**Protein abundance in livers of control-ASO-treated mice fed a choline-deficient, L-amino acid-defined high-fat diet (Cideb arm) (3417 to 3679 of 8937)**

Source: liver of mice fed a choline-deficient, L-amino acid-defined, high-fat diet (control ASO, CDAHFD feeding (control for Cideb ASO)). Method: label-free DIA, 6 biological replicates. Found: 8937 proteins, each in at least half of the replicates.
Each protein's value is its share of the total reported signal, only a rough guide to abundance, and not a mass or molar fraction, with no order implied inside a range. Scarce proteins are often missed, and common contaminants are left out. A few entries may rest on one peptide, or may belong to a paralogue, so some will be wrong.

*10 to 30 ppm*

| gene name | name |
| --- | --- |
| Actr10 | Actin-related protein 10 |
| Actr1b | Beta-centractin |
| AI182371 | Expressed sequence AI182371 |
| Alkbh5 | RNA demethylase ALKBH5 |
| Amfr | E3 ubiquitin-protein ligase AMFR |
| Ankrd17 | Ankyrin repeat domain-containing protein 17 |
| Ap3s2 | AP-3 complex subunit sigma-2 |
| Apbb1ip | Amyloid beta A4 precursor protein-binding family B member 1-interacting protein |
| Apoc3 | Apolipoprotein C-III |
| Arfgap1 | ADP-ribosylation factor GTPase-activating protein 1 |
| Arfgap3 | ADP-ribosylation factor GTPase-activating protein 3 |
| Arglu1 | Arginine and glutamate-rich protein 1 |
| Aspa | Aspartoacylase |
| Asrgl1 | Isoaspartyl peptidase/L-asparaginase |
| Atg5 | Autophagy protein 5 |
| Atpaf1 | ATP synthase mitochondrial F1 complex assembly factor 1 |
| Bcam | Basal cell adhesion molecule |
| Birc6 | Dual E2 ubiquitin-conjugating enzyme/E3 ubiquitin-protein ligase BIRC6 |
| Brd7 | Bromodomain-containing protein 7 |
| C2cd2l | Phospholipid transfer protein C2CD2L |
| C7 | Complement component C7 |
| Camp | Cathelicidin antimicrobial peptide |
| Ccar2 | Cell cycle and apoptosis regulator protein 2 |
| Cd74 | H-2 class II histocompatibility antigen gamma chain |
| Cdc123 | Translation initiation factor eIF2 assembly protein |
| Cdc42ep4 | Cdc42 effector protein 4 |
| Cdc73 | Parafibromin |
| Cdh5 | Cadherin-5 |
| Cdk11b | Cyclin-dependent kinase 11B |
| Cdkn2aip | CDKN2A-interacting protein |
| Ceacam2 | Cell adhesion molecule CEACAM2 |
| Ciao1 | Probable cytosolic iron-sulfur protein assembly protein CIAO1 |
| Ckap5 | Cytoskeleton-associated protein 5 |
| Cnot9 | CCR4-NOT transcription complex subunit 9 |
| Cog6 | Conserved oligomeric Golgi complex subunit 6 |
| Commd7 | COMM domain-containing protein 7 |
| Commd9 | COMM domain-containing protein 9 |
| Cox15 | Heme A synthase COX15 |
| Crip1 | Cysteine-rich protein 1 |
| Csnk1d/Csnk1e | Casein kinase I isoform delta |
| Cst3 | Cystatin-C |
| Cul4b | Cullin-4B |
| Cyp2u1 | Cytochrome P450 2U1 |
| Dap | Death-associated protein 1 |
| Dctn3 | Dynactin subunit 3 |
| Ddx27 | Probable ATP-dependent RNA helicase DDX27 |
| Dhx30 | ATP-dependent RNA helicase DHX30 |
| Dis3 | Exosome complex exonuclease RRP44 |
| Dnajc10 | DnaJ homolog subfamily C member 10 |
| Dnajc5 | DnaJ homolog subfamily C member 5 |
| Dpagt1 | UDP-N-acetylglucosamine--dolichyl-phosphate N-acetylglucosaminephosphotransferase |
| Dpp9 | Dipeptidyl peptidase 9 |
| Dpysl3 | Dihydropyrimidinase-related protein 3 |
| Elmo1 | Engulfment and cell motility protein 1 |
| Elovl5 | Very long chain fatty acid elongase 5 |
| Elp1 | Elongator complex protein 1 |
| Elp3 | Elongator complex protein 3 |
| Emc3 | ER membrane protein complex subunit 3 |
| Emc6 | ER membrane protein complex subunit 6 |
| Emilin1 | EMILIN-1 |
| F11 | Coagulation factor XI |
| Fadd | FAS-associated death domain protein |
| Fam114a2 | Protein FAM114A2 |
| Fam83h | Protein FAM83H |
| Fbxo3 | F-box only protein 3 |
| Fcsk | L-fucose kinase |
| Fip1l1 | Pre-mRNA 3'-end-processing factor FIP1 |
| Fnta | Protein farnesyltransferase/geranylgeranyltransferase type-1 subunit alpha |
| Frg1 | Protein FRG1 |
| Galc | Galactocerebrosidase |
| Gcc2 | GRIP and coiled-coil domain-containing protein 2 |
| Glmp | Glycosylated lysosomal membrane protein |
| Gnl3 | Guanine nucleotide-binding protein-like 3 |
| Golga3 | Golgin subfamily A member 3 |
| Gpaa1 | GPI-anchor transamidase component GPAA1 |
| Gpc4 | Glypican-4 |
| Gpx7 | Glutathione peroxidase 7 |
| Gsk3a | Glycogen synthase kinase-3 alpha |
| Gstp3 | Glutathione S-transferase |
| Gtpbp1 | GTP-binding protein 1 |
| Gtpbp4 | GTP-binding protein 4 |
| Gucy1b1 | Guanylate cyclase soluble subunit beta-1 |
| Hccs | Holocytochrome c-type synthase |
| Hgfac | Hepatocyte growth factor activator serine protease |
| Hint3 | Adenosine 5'-monophosphoramidase HINT3 |
| Hnmt | Histamine N-methyltransferase |
| Ipo9 | Importin-9 |
| Irf2bpl | Probable E3 ubiquitin-protein ligase IRF2BPL |
| Itga9 | Integrin alpha-9 |
| Ivns1abp | Influenza virus NS1A-binding protein homolog |
| Jtb | Protein JTB |
| Kdelr2 | ER lumen protein-retaining receptor 2 |
| Kif13a | Kinesin-like protein KIF13A |
| Larp7 | La-related protein 7 |
| Lipe | Hormone-sensitive lipase |
| Lmo7 | LIM domain only 7 |
| Lrba | Lipopolysaccharide-responsive and beige-like anchor protein |
| Lyar | Cell growth-regulating nucleolar protein |
| Lztfl1 | Leucine zipper transcription factor-like protein 1 |
| Man1b1 | Endoplasmic reticulum mannosyl-oligosaccharide 1,2-alpha-mannosidase |
| Map4k5 | Mitogen-activated protein kinase kinase kinase kinase 5 |
| Map7d1 | MAP7 domain-containing protein 1 |
| Mark2 | Serine/threonine-protein kinase MARK2 |
| Mboat7 | Membrane-bound acylglycerophosphatidylinositol O-acyltransferase MBOAT7 |
| Mcm2 | DNA replication licensing factor MCM2 |
| Me2 | NAD-dependent malic enzyme, mitochondrial |
| Meak7 | MTOR-associated protein MEAK7 |
| Mettl27 | Methyltransferase like 27 |
| Mff | Mitochondrial fission factor |
| Mndal/Ifi205a/Ifi211 | Myeloid cell nuclear differentiation antigen-like protein |
| Mrpl16 | Large ribosomal subunit protein uL16m |
| Mtmr10 | Myotubularin-related protein 10 |
| Myo9a | Unconventional myosin-IXa |
| Naalad2 | N-acetylated-alpha-linked acidic dipeptidase 2 |
| Nadk | NAD kinase |
| Nat10 | RNA cytidine acetyltransferase |
| Nbas | Neuroblastoma amplified sequence |
| Ncald | Neurocalcin-delta |
| Nectin2 | Nectin-2 |
| Nek7 | Serine/threonine-protein kinase Nek7 |
| Nek9 | Serine/threonine-protein kinase Nek9 |
| Nfix | Nuclear factor 1 X-type |
| Niban1 | Protein Niban 1 |
| Nipsnap2 | Protein NipSnap homolog 2 |
| Nmnat1 | Nicotinamide/nicotinic acid mononucleotide adenylyltransferase 1 |
| Nop16 | Nucleolar protein 16 |
| Nrbp2 | Nuclear receptor-binding protein 2 |
| Nub1 | NEDD8 ultimate buster 1 |
| Nubp2 | Cytosolic Fe-S cluster assembly factor NUBP2 |
| Nubpl | Iron-sulfur cluster transfer protein NUBPL |
| Nup107 | Nuclear pore complex protein Nup107 |
| Nup133 | Nuclear pore complex protein Nup133 |
| Nup210 | Nuclear pore membrane glycoprotein 210 |
| Nup54 | Nuclear pore complex protein Nup54 |
| Otulin | Ubiquitin thioesterase otulin |
| Ovca2 | Esterase OVCA2 |
| Papss1 | Bifunctional 3'-phosphoadenosine 5'-phosphosulfate synthase 1 |
| Parn | Poly(A)-specific ribonuclease PARN |
| Parp14 | Protein mono-ADP-ribosyltransferase PARP14 |
| Pdlim7 | PDZ and LIM domain protein 7 |
| Pelo | Protein pelota homolog |
| Pfn2 | Profilin-2 |
| Pgap1 | GPI inositol-deacylase |
| Phldb2 | Pleckstrin homology-like domain family B member 2 |
| Pi4k2a | Phosphatidylinositol 4-kinase type 2-alpha |
| Pik3c2a | Phosphatidylinositol 4-phosphate 3-kinase C2 domain-containing subunit alpha |
| Pik3c3 | Phosphatidylinositol 3-kinase catalytic subunit type 3 |
| Plcb3 | 1-phosphatidylinositol 4,5-bisphosphate phosphodiesterase beta-3 |
| Plekha7 | Pleckstrin homology domain-containing family A member 7 |
| Pmvk | Phosphomevalonate kinase |
| Poldip3 | Polymerase delta-interacting protein 3 |
| Polr2e | DNA-directed RNA polymerases I, II, and III subunit RPABC1 |
| Ppm1k | Protein phosphatase Mn(2+)-dependent 1K |
| Ppp1r11 | E3 ubiquitin-protein ligase PPP1R11 |
| Ppp2r2d | Serine/threonine-protein phosphatase 2A 55 kDa regulatory subunit B delta isoform |
| Ppp2r5e | Serine/threonine-protein phosphatase 2A 56 kDa regulatory subunit epsilon isoform |
| Ppp6r1 | Serine/threonine-protein phosphatase 6 regulatory subunit 1 |
| Psme3ip1 | PSME3-interacting protein |
| Psme4 | Proteasome activator complex subunit 4 |
| Ptgfrn | Prostaglandin F2 receptor negative regulator |
| Ptgis | Prostacyclin synthase |
| Ptk2 | Focal adhesion kinase 1 |
| Pwp2 | Periodic tryptophan protein 2 homolog |
| Pxmp2 | Peroxisomal membrane protein 2 |
| Rab22a/Rab31 | Ras-related protein Rab-22A |
| Ranbp10 | Ran-binding protein 10 |
| Ranbp3 | Ran-binding protein 3 |
| Rap1gds1 | Rap1 GTPase-GDP dissociation stimulator 1 |
| Reep3 | Receptor expression-enhancing protein 3 |
| Rela | Transcription factor p65 |
| Relch | RAB11-binding protein RELCH |
| Renbp | N-acylglucosamine 2-epimerase |
| Reps1 | RalBP1-associated Eps domain-containing protein 1 |
| Rilp | Rab-interacting lysosomal protein |
| Rimoc1 | RAB7A-interacting MON1-CCZ1 complex subunit 1 |
| Rint1 | RAD50-interacting protein 1 |
| Ripk1 | Receptor-interacting serine/threonine-protein kinase 1 |
| Rmnd5a | E3 ubiquitin-protein ligase RMND5A |
| Rnf14 | E3 ubiquitin-protein ligase RNF14 |
| Rpa3 | Replication protein A 14 kDa subunit |
| Rpl39 | Large ribosomal subunit protein eL39 |
| Scaf8/Scaf4 | SR-related and CTD-associated factor 8 |
| Scyl3 | Protein-associating with the carboxyl-terminal domain of ezrin |
| Selenok | Selenoprotein K |
| Selenot | Thioredoxin reductase-like selenoprotein T |
| Serinc3 | Serine incorporator 3 |
| Serpinb1a | Leukocyte elastase inhibitor A |
| Sh3glb2 | Endophilin-B2 |
| Shc1 | SHC-transforming protein 1 |
| Sigirr | Single Ig IL-1-related receptor |
| Slc12a7 | Solute carrier family 12 member 7 |
| Slc25a16 | Solute carrier family 25 member 16 |
| Slc30a1 | Proton-coupled zinc antiporter SLC30A1 |
| Slc4a1ap | Solute carrier family 4 (anion exchanger), member 1, adaptor protein |
| Smad2/Smad3 | Mothers against decapentaplegic homolog 2 |
| Smarcb1 | SWI/SNF-related matrix-associated actin-dependent regulator of chromatin subfamily B member 1 |
| Smarcd2 | SWI/SNF-related matrix-associated actin-dependent regulator of chromatin subfamily D member 2 |
| Smim26 | Gene model 561, (NCBI) |
| Snx17 | Sorting nexin-17 |
| Snx18 | Sorting nexin-18 |
| Spryd7 | SPRY domain-containing protein 7 |
| Srd5a1 | 3-oxo-5-alpha-steroid 4-dehydrogenase 1 |
| St3gal4 | CMP-N-acetylneuraminate-beta-galactosamide-alpha-2,3-sialyltransferase 4 |
| St3gal5 | Lactosylceramide alpha-2,3-sialyltransferase |
| St6gal1 | Beta-galactoside alpha-2,6-sialyltransferase 1 |
| Stam | Signal transducing adapter molecule 1 |
| Stambp | STAM-binding protein |
| Stat6 | Signal transducer and transcription activator 6 |
| Strbp | Spermatid perinuclear RNA-binding protein |
| Stx18 | Syntaxin-18 |
| Sult5a1 | Sulfotransferase |
| Susd2 | Sushi domain-containing protein 2 |
| Swap70 | Switch-associated protein 70 |
| Syne2 | Nesprin-2 |
| Tbcc | Tubulin-specific chaperone C |
| Tbce | Tubulin-specific chaperone E |
| Tcf25 | Ribosome quality control complex subunit TCF25 |
| Tex10 | Testis-expressed protein 10 |
| Tgfbi | Transforming growth factor-beta-induced protein ig-h3 |
| Thoc6 | THO complex subunit 6 homolog |
| Thumpd3 | tRNA (guanine(6)-N(2))-methyltransferase THUMP3 |
| Timm29 | Mitochondrial import inner membrane translocase subunit Tim29 |
| Tlcd1 | TLC domain-containing protein 1 |
| Tmem53 | Transmembrane protein 53 |
| Tmlhe | Trimethyllysine dioxygenase, mitochondrial |
| Tmprss6 | Transmembrane protease serine 6 |
| Tnc | Tenascin |
| Tnpo2 | Transportin-2 |
| Tns3 | Tensin-3 |
| Tpcn1 | Two pore calcium channel protein 1 |
| Trappc2l | Trafficking protein particle complex subunit 2-like protein |
| Triap1 | TP53-regulated inhibitor of apoptosis 1 |
| Tssc4 | U5 small nuclear ribonucleoprotein TSSC4 |
| Ttyh2 | Protein tweety homolog 2 |
| Twf2 | Twinfilin-2 |
| Txndc11 | Thioredoxin domain-containing protein 11 |
| Tymp | Thymidine phosphorylase |
| Ube2e2/Ube2e1/Ube2e3 | Ubiquitin-conjugating enzyme E2 E2 |
| Ubqln2 | Ubiquilin-2 |
| Ubtf | Nucleolar transcription factor 1 |
| Uck1 | Uridine-cytidine kinase 1 |
| Uqcr11 | Cytochrome b-c1 complex subunit 10 |
| Vasp | Vasodilator-stimulated phosphoprotein |
| Vmp1 | Vacuole membrane protein 1 |
| Vps13c | Intermembrane lipid transfer protein VPS13C |
| Vsig4 | V-set and immunoglobulin domain containing 4 |
| Washc1 | WASH complex subunit 1 |
| Washc2 | WASH complex subunit 2 |
| Washc3 | WASH complex subunit 3 |
| Wdr13 | WD repeat-containing protein 13 |
| Wdr33 | pre-mRNA 3' end processing protein WDR33 |
| Wdr36 | WD repeat domain 36 |
| Wdr48 | WD repeat-containing protein 48 |
| Wdr82 | WD repeat-containing protein 82 |
| Wipi2 | WD repeat domain phosphoinositide-interacting protein 2 |
| Yif1b | Protein YIF1B |
| Yipf3 | Protein YIPF3 |
| Yipf4 | Protein YIPF4 |
| Zbp1 | Z-DNA-binding protein 1 |
| Zfand1 | AN1-type zinc finger protein 1 |
| Zfr | Zinc finger RNA-binding protein |
| Zfyve19 | Abscission/NoCut checkpoint regulator |
| Znf326 | DBIRD complex subunit ZNF326 |